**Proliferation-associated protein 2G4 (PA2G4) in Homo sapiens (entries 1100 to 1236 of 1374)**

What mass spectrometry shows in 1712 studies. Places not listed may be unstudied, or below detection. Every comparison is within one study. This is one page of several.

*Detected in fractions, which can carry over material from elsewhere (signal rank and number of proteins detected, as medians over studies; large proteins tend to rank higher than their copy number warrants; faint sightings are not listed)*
* neutrophils, cytosol	no. 300 of 1500 (1 study)
* MDA-MB-231 cells, membranes	no. 510 of 4300 (1 study)
* myotubes, culture medium	no. 390 of 2500 (1 study)
* Caco-2 cells, extracellular vesicles	no. 320 of 1700 (1 study)
* MOLM-14 cells, extracellular vesicles	no. 420 of 2800 (1 study)
* HAP1 cells, mitochondria	no. 410 of 2700 (1 study)
* iPSC-derived astrocytes, extracellular vesicles	no. 470 of 3600 (1 study)
* 3D bone model, culture medium	no. 380 of 2300 (1 study)
* PANC-1 cells, extracellular vesicles	no. 400 of 2500 (1 study)
* HEK293 cells, polysome fractions 9-10	no. 430 of 2900 (1 study)
* fibroblasts, mitochondria	no. 390 of 2300 (1 study)
* HepG2 cells, culture medium	no. 270 of 1100 (1 study)
* PNT2 cells, membranes	no. 440 of 3000 (1 study)
* HUVEC, extracellular matrix deposit	no. 340 of 1700 (1 study)
* MT-2 cells, culture medium (Homo sapiens with human T-lymphotropic virus 1)	no. 240 of 830 (1 study)
* U2OS cells, mitochondria-enriched membranes	no. 530 of 3900 (1 study)
* HCC4006 cells, culture medium	no. 250 of 850 (1 study)
* MCF10A cells, extracellular vesicles	no. 390 of 2100 (1 study)
* AGS cells, extracellular vesicles	no. 330 of 1400 (1 study)
* AMO-1 cells, cell surface	no. 460 of 2800 (2 studies, 130 to 790)
* Jurkat cells, SMA-resistant membranes	no. 340 of 1500 (1 study)
* L363 cells, cell surface	no. 490 of 3000 (1 study)
* AC16 cells, extracellular vesicles	no. 410 of 2000 (1 study)
* MDA-MB-231 cells, extracellular vesicles	no. 410 of 2100 (2 studies, 320 to 510)
* HEK293T cells, lysosomes	no. 480 of 2700 (1 study)
* SU-DHL-5 cells, chromatin	no. 530 of 3400 (1 study)
* cerebral cortex, synaptoneurosomes	no. 670 of 5400 (1 study)
* BJ fibroblasts, protein aggregates	no. 360 of 1500 (1 study)
* HEK293T cells, extracellular vesicles	no. 530 of 3400 (2 studies, 430 to 640)
* trophectoderm stem cells, extracellular vesicles	no. 440 of 2300 (1 study)
* SH-SY5Y cells, plasma membrane	no. 640 of 4600 (1 study)
* NLF cells, plasma membrane	no. 630 of 4300 (1 study)
* WI-26 fibroblasts, culture medium	no. 430 of 2000 (1 study)
* NBL-S cells, plasma membrane	no. 670 of 4800 (1 study)
* U2OS cells, mitochondria	no. 440 of 2100 (1 study)
* iPSC-derived cardiomyocytes, culture medium	no. 380 of 1500 (1 study)
* platelets, secretome	no. 430 of 1900 (1 study)
* PC-3 cells, membranes	no. 670 of 4600 (1 study)
* KG-1a cells, SMA-resistant membranes	no. 520 of 2700 (1 study)
* pancreatic cancer cell lines, nucleus	no. 550 of 2800 (1 study)
* HEK293T cells, mitochondria	no. 570 of 2800 (1 study)
* dental pulp stem cells, culture medium	no. 520 of 2300 (1 study)
* RPMI 8226 cells, cell surface	no. 470 of 1700 (1 study)
* liver, low-speed pellet	no. 680 of 3600 (1 study)
* K562 cells, mitochondria insoluble fraction	no. 590 of 2700 (1 study)
* bronchoalveolar lavage fluid, depleted of abundant proteins	no. 470 of 1700 (1 study)
* virions (Human betaherpesvirus 5 with Homo sapiens)	no. 550 of 2300 (2 studies, 530 to 570)
* MM.1S cells, cell surface	no. 630 of 2900 (1 study)
* skin, amyloid fibril extract	no. 510 of 1900 (1 study)
* hippocampus, RIPA buffer extract	no. 780 of 4200 (1 study)
* induced pluripotent stem cells, mitochondria-enriched membranes	no. 700 of 3300 (1 study)
* appendix, lysosome-enriched fraction	no. 580 of 2100 (1 study)
* RPE1 cells, DNA-protein cross-links	no. 590 of 2200 (1 study)
* aorta, heparin cation exchange peak	no. 540 of 1900 (1 study)
* pancreatic cancer cell lines, cell surface	no. 750 of 3600 (1 study)
* IMR-5 cells, plasma membrane	no. 880 of 4500 (1 study)
* umbilical vein endothelial cells, mitochondria	no. 710 of 2900 (1 study)
* MIA PaCa-2 cells, soluble fraction	no. 590 of 2000 (1 study)
* bronchial epithelial cells, mucus	no. 840 of 4000 (1 study)
* breast adipose tissue, extracellular vesicles	no. 630 of 2300 (1 study)
* NCI-H358 tumoroids, extracellular matrix extract	no. 670 of 2500 (1 study)
* colorectal cancer organoids, culture medium	no. 820 of 3700 (1 study)
* K562 cells, mitochondria soluble fraction	no. 630 of 2200 (1 study)
* SH-SY5Y cells, mitochondria	no. 760 of 3000 (1 study)
* spinal cord, synaptoneurosomes	no. 1000 of 5500 (1 study)
* nasal epithelial cells, mucus	no. 900 of 4000 (1 study)
* retinal pigment epithelium, mitochondria-enriched fraction	no. 920 of 4100 (1 study)
* fetal cortex cerebroids, insoluble extracellular matrix fraction	no. 710 of 2500 (1 study)
* HCT116 cells, mitochondria	no. 740 of 2700 (1 study)
* hippocampus, lysis buffer extract	no. 960 of 4300 (1 study)
* K562 cells, mitochondria	no. 890 of 3100 (1 study)
* plasma cells, cell surface	no. 940 of 3500 (1 study)
* neuroblastoma xenograft, plasma membrane	no. 1100 of 4300 (1 study)
* blood plasma, depleted of abundant proteins	no. 890 of 3000 (3 studies, 290 to 1100)
* SK-N-AS cells, plasma membrane	no. 1300 of 4400 (1 study)
* NB-EBC1 cells, plasma membrane	no. 1500 of 5000 (1 study)
* angular gyrus, sarkosyl-insoluble fraction	no. 1800 of 7500 (1 study)

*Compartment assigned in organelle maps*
* nucleus	THP-1 cells, HCT116 cells
* cytosol, including cytoskeleton	HCC827 cells, NCI-H322 cells

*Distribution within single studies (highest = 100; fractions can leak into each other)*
* haematopoietic and lymphoid cancer cell lines 100, esophagus cancer cell lines 60, large intestine cancer cell lines 59, kidney cancer cell lines 57, down to central nervous system cancer cell lines 36
* RKO cells 100, HT-29 cells 71, induced pluripotent stem cells 43
* SEM cells cell surface 100, BV-173 cells cell surface 97, SUP-B15 cells cell surface 94, REH cells cell surface 84, down to EBV B lymphoblastoid cells cell surface 36
* PLB-985 cells 100, HEL92.1.7 cells 93, ML-2 cells 90, HL-60 cells 90, down to SKM-1 cells 34
* medial ganglionic eminence 100, cerebral cortex 80, lateral ganglionic eminence 72, dorsal subventricular zone 72, down to cerebellar cortex 46
* SK-BR-3 cells membranes 100, PNT2 cells membranes 49, Caco-2 cells membranes 14
* fractions of trophectoderm stem cells: nanovesicles 100, whole 77, extracellular vesicles 40
* HuH-1 cells 100, HLE cells 83, HLF cells 63, PLC/PRF/5 cells 57, down to SNU-182 cells 34
* SW1990 cells 100, Panc 10.05 cells 72, AsPC-1 cells 63, HPAC cells 37, down to MIA PaCa-2 cells 29
* HuH-1 cells 100, HLE cells 83, PH5CM-LTb1 cells 70, PH5CH-LTm cells 63, down to SNU-182 cells 34
* GIN28 cells 100, GIN31 cells 50, astrocytes 50, GIN8 cells 43
* PANC-1 cells 100, PANC-1 and stellate cell co-culture 99, pancreatic stellate cells 44
* JHOC-5 cells 100, ES-2 cells 72, IGROV1 cells 64, OVSAHO cells 53, down to KURAMOCHI cells 30
* reticulocytes 100, red blood cells 48, bone marrow reticulocytes 45
* MCF10A cells 100, MDA-MB-231 cells 61, BT-549 cells 39
* fractions of HEK293T cells: whole 100, microsomes 92, REEP5-positive ER membrane vesicles 31
* fractions of HEK293T cells: whole 100, microsomes 96, SEC61b-positive ER membrane vesicles 45
* fractions of aorta: heparin cation exchange peak 100, anion exchange late peak 44, whole extract 28

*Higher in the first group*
* PeS-9 (4 µM, 48 h) vs DMSO vehicle, in human 22Rv1 prostate cancer cells: 1.6× (n=3)
* actinomycin D + nutlin-3a vs untreated, in human A549 lung carcinoma cells (lysate): 1.7× (n=3)
* EBV infection (2 days) vs uninfected, in primary B cells isolated from human peripheral blood and cultured: 1.6× (n=3)
* EBV infection (4 days) vs uninfected, in primary B cells isolated from human peripheral blood and cultured: 2.2× (n=3)
* EBV infection (7 days) vs uninfected, in primary B cells isolated from human peripheral blood and cultured: 2× (n=3)
* EBV infection (14 days) vs uninfected, in primary B cells isolated from human peripheral blood and cultured: 1.7× (n=3)
* EBV infection (28 days) vs uninfected, in primary B cells isolated from human peripheral blood and cultured: 1.6× (n=3)
* activated platelet-rich plasma vs platelet-poor plasma, in blood plasma fractions of elderly patients after depletion of abundant proteins: 1.8× (n=32)
* SARS-CoV-2 infection (24 h) vs mock, in human Calu-3 cells: 1.9× (n=3)
* colon tumour vs non-tumour mucosa, in extracellular vesicles isolated from the interstitium of human colon tissue: 2× (n=10)
* IL-1β vs vehicle control, in culture medium of human HaCaT keratinocytes: 1.5× (n=5)
* 10 µM tebufenpyrad vs DMSO solvent control, 24 h, in culture medium of differentiated human HepaRG cells: 1.6× (n=3)
* iPSC 201B7 vs parental dermal fibroblasts, in human induced pluripotent stem cells 201B7 vs human dermal fibroblasts HDF1388 in culture: 1.6× (n=3)
* JC polyomavirus infection (day 21) vs mock infection, in small extracellular vesicles from the supernatant of human iPSC-derived astrocytes: 1.6× (n=4)
* JC polyomavirus infection (day 28) vs mock infection, in small extracellular vesicles from the supernatant of human iPSC-derived astrocytes: 1.8× (n=4)
* chronic BRAF-inhibitor resistant vs parental, both DMSO-treated, in human K029A melanoma cells: 1.3× (n=3)
* prostate cancer (all five grades pooled) vs benign prostatic hyperplasia, in prostate tissue from men after radical prostatectomy: 1.7× (n=5)
* 12 h after enzymatic dissociation vs undissociated monolayer, in human induced pluripotent stem cell-derived retinal pigment epithelium monolayers: 1.4× (n=3)
* 48 h after enzymatic dissociation vs undissociated monolayer, in human induced pluripotent stem cell-derived retinal pigment epithelium monolayers: 1.6× (n=3)
* SW620 vs SW480 cells, in human SW620 colorectal adenocarcinoma cells vs human SW480 colorectal adenocarcinoma cells: 1.3× (n=3)
* type B3 thymoma vs type A thymoma, in human thymus tissue: 2.5× (n=5)
* 32 °C vs 37 °C in CPSF6 knockdown cells, in human U-2 OS osteosarcoma cells: 1.7× (n=4)

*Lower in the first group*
* osteogenic induction for 14 days vs growth medium (day 0), mock control cells, in human ASC/TERT1 adipose-derived mesenchymal stem cells carrying an empty vector: 1.9× (n=3)
* osteogenic induction for 14 days vs growth medium (day 0), control shRNA cells, in human ASC/TERT1 adipose-derived mesenchymal stem cells carrying a control shRNA vector: 1.6× (n=3)
* bone marrow (immature) reticulocytes vs circulating reticulocytes, in human bone marrow reticulocytes vs human circulating reticulocytes isolated from peripheral blood: 2.3× (n=4)
* BT-549 triple-negative breast cancer cells vs non-tumorigenic MCF-10A cells, in human BT-549 breast cancer cells vs human MCF-10A breast epithelial cells: 2.5× (n=9)
* TWS119 (7 µmol/L) vs DMSO, in chronically stimulated human primary CD8+ T cells expanded in culture: 2.2× (n=3)
* cortical organoids (BrainPhys medium) vs undifferentiated iPSCs, in 10-week cortical organoids differentiated from human induced pluripotent stem cells vs human induced pluripotent stem cells (UCLiOO017-A-1 line): 1.7× (n=3)
* STM METTL3 inhibitor vs DMSO, in cultured human cells: 1.3× (n=4)
* 30 days of differentiation vs undifferentiated stem cells, in human neocortex-derived neuroepithelial stem cell cultures: 2.1× (n=3)
* 60 days of differentiation vs undifferentiated stem cells, in human neocortex-derived neuroepithelial stem cell cultures: 2.4× (n=3)
* 90 days of differentiation vs undifferentiated stem cells, in human neocortex-derived neuroepithelial stem cell cultures: 2.5× (n=3)
* 120 days of differentiation vs undifferentiated stem cells, in human neocortex-derived neuroepithelial stem cell cultures: 2.2× (n=2)
* 3D bioreactor vs 2D plate culture, supermeres, in conditioned medium of human DiFi colorectal cancer cells: 2.5× (n=3)
* doxycycline-induced EWSR1-FLI1 knockdown vs untreated, in human EW-22 Ewing sarcoma cells with doxycycline-inducible EWSR1-FLI1 shRNA: 1.7× (n=3)
* CSB-mutant CS1AN cells vs CSB-reconstituted cells, in ribosomes isolated from SV40-transformed human CS1AN fibroblasts: 65× (n=3)
* YRDC knockdown vs control knockdown, both in high threonine medium, in human GSC456 glioblastoma stem cells: 1.3× (n=4)
* MRPS27 knockout vs wild type, in human HEK293 cells: 1.5× (n=4)
* chronic heat stress 39 °C for 4 days vs 37 °C, wild type, in human HEK293T cells: 1.6× (n=3)
* chronic heat stress 39 °C for 4 days vs 37 °C, Hsp90α knockout, in human HEK293T cells: 1.7× (n=3)